# PYGB (Alpha-1,4 glucan phosphorylase) in Felis catus

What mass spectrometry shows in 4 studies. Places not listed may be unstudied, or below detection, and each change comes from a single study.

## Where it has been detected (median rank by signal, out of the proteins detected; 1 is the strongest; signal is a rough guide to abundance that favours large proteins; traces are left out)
- heart	#170 of 530 (1 study)
- blood serum	#300 of 1600 (1 study)
- skeletal muscle	#510 of 2100 (1 study)
- connective tissue	#680 of 1800 (1 study)
- oocytes	#1400 of 3200 (1 study)